**DPH7 (Diphthine methyltransferase), Homo sapiens**

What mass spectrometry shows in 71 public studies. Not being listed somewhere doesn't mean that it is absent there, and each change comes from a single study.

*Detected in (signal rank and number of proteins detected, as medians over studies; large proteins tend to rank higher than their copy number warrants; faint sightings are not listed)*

melanoma	#2700 of 7300 (1 study)
RKO cells	#3500 of 7300 (3 studies, 3500 to 4800)
mesenchymal stem cells	#3500 of 6800 (1 study)
colon cancer cells	#3400 of 6100 (1 study)
Merkel cell carcinoma xenograft tumor (Homo sapiens with Mus musculus)	#4600 of 11000 (1 study)
Huh7 cells	#4600 of 10000 (2 studies, 3400 to 5800)
iPSC-derived midbrain progenitor cells	#3900 of 6700 (1 study)
HCT116 cells	#4400 of 8000 (6 studies, 1700 to 4800)
LS180 cells	#5100 of 11000 (1 study)
HT-29 cells	#4300 of 7500 (1 study)
Flp-In 293 cells	#4300 of 7700 (1 study)
QBI-293 cells	#4100 of 7000 (1 study)
LM3 cells	#3700 of 5300 (1 study)
OV81.2 cells	#4300 of 7200 (1 study)
SW620 cells	#4500 of 7900 (1 study)
HEK293T cells	#4300 of 7300 (6 studies, 1800 to 5000)
THP-1 cells	#4300 of 7100 (1 study)
NCI-H929 cells	#4700 of 8500 (1 study)
umbilical vein endothelial cells	#4300 of 6500 (1 study)
HEK293 cells	#5100 of 8700 (7 studies, 4500 to 6100)
BT-549 cells	#4700 of 7500 (1 study)
MV4-11 cells	#4700 of 7000 (2 studies, 4500 to 5000)
SW480 cells	#5100 of 8200 (2 studies, 4300 to 5900)
AML cells	#4600 of 6600 (1 study)
HAP1 cells	#5100 of 8100 (2 studies, 4900 to 5400)
HT-1080 cells	#5400 of 8900 (1 study)
A375 cells	#5500 of 9000 (1 study)
MDA-MB-468 cells	#6000 of 11000 (1 study)
MCF-7 cells	#5200 of 7900 (2 studies, 5100 to 5400)
JJN-3 cells	#5400 of 8400 (1 study)
LM2 cells	#5100 of 7400 (1 study)
1321N1 cells	#6200 of 11000 (1 study)
HEK293 Flp-In cells	#5500 of 8400 (1 study)
OCI-Ly1 cells	#5400 of 7900 (1 study)
valve interstitial cells	#5300 of 7600 (1 study)
lymphoma cell lines	#5900 of 9100 (1 study)
induced pluripotent stem cells	#5800 of 8800 (2 studies, 5200 to 6400)
glioma stem cells	#5900 of 8500 (2 studies, 4800 to 7000)
SK-MEL-28 cells	#6700 of 11000 (1 study)
embryoid bodies	#6400 of 9500 (1 study)
T-REx-293 cells	#6200 of 8900 (1 study)

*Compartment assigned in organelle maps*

cytosol, including cytoskeleton	MCF7 cells
cytosol	HEK293 cells

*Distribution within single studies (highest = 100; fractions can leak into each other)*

LCC2 cells 100, MCF7 cells 95, HCC1187 cells 68, HCC1937 cells 64, down to HCC70 cells 49
BT-20 cells 100, MCF7 cells 66, CAL-51 cells 57, MDA-MB-157 cells 47, down to T47D cells 35
MDA-MB-453 cells 100, BT-549 cells 72, MDA-MB-468 cells 65, HCC2157 cells 65, down to HCC1599 cells 50
HCT116 cells 100, HEK293T cells 77, RPE1 cells 38, U2OS cells 38

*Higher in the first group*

primary B cells isolated from human peripheral blood and cultured | EBV infection (2 days) vs uninfected | 1.5× (n=3)
primary B cells isolated from human peripheral blood and cultured | EBV infection (4 days) vs uninfected | 1.4× (n=3)
human PSN1 pancreatic cancer cells | JNJ-64619178 plus indisulam (96 h) vs DMSO | 1.6× (n=8)
human SH-SY5Y neuroblastoma cells | differentiation for 10 days vs undifferentiated, wild type | 1.5× (n=3)
human U251 glioblastoma cells under continuous temozolomide treatment | temozolomide for 6 days vs untreated | 1.6× (n=5)
human U251 glioblastoma cells under continuous temozolomide treatment | temozolomide for 10 days vs untreated | 1.6× (n=5)

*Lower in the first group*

patient-derived GNS166 glioma stem cells cultured as adherent neural stem cell cultures | 5 µM FRB44 vs untreated | 1.9× (n=4)
human HepG2 hepatoma cells | acetaminophen vs DMSO vehicle | 2.5× (n=3)
human iPSC-derived cells carrying doxycycline-inducible NGN2, cultured feeder-free | day 14 of neuronal induction vs undifferentiated iPSCs | 2.3× (n=3)
human iPSC-derived cardiomyocytes | day 60 vs day 5 of maturation, cTnC D65A mutant | 12× (n=3)
human induced pluripotent stem cells differentiated into keratinocytes in culture | day 17 of differentiation vs day 0 | 1.5× (n=5)
human MDA-MB-231 triple-negative breast cancer cells | radioresistant vs parental (radiosensitive) | 3.5× (n=3)
human ReNcell neural stem cells differentiated into neurons | day 8 vs day 0 of neuronal induction, 3D culture | 1.4× (n=2)
human ReNcell neural stem cells differentiated into neurons | day 18 vs day 0 of neuronal induction, 3D culture | 1.9× (n=2)
PMA-differentiated human THP-1 macrophages | MVA infection with cytosine arabinoside (12 h) vs mock-infected (12 h) | 1.3× (n=2)

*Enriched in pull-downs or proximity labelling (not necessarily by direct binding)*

anti-FLAG pull-downs from human HEK293T cells | NUDT5-3xFlag pull-down vs untagged control pull-down | 3.4× (n=3, technical repeats)
anti-FLAG pull-downs from human HEK293T cells | NUDT5 Y74F-3xFlag pull-down vs untagged control pull-down | 2.8× (n=3, technical repeats)

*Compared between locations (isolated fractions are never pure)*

Homo sapiens | RKO cells vs iPSCs | 2× higher (n=3)

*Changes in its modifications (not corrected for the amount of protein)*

K236 acetylation (Q9BTV6): human HAP1 cells | HDAC3 knockout with catalytically inactive HDAC3 vs wild type | 1.5× lower (n=3)
S353 phosphorylation (Q9BTV6): human BL-2 Burkitt lymphoma cells | 30 min anti-IgM stimulation vs unstimulated, both with DMSO solvent | 1.6× higher (n=2)
S353 phosphorylation (Q9BTV6): human Jurkat T cells | activation for 6 h vs unstimulated | 1.6× lower (n=3)
S353 phosphorylation (Q9BTV6): human Jurkat T cells | activation for 18 h vs unstimulated | 1.9× lower (n=3)
S353 phosphorylation (Q9BTV6): human retinal pigment epithelial cells | okadaic acid vs untreated | 2.1× higher (n=3)
S353 phosphorylation (Q9BTV6): human RPE-1 retinal pigment epithelial cells | DYRK1A(WT)-SFB overexpression vs parental | 1.7× lower (n=4)
S353 phosphorylation (Q9BTV6): human RPE-1 retinal pigment epithelial cells | kinase-dead DYRK1A(K188R)-SFB vs wild-type DYRK1A-SFB overexpression | 1.5× higher (n=4)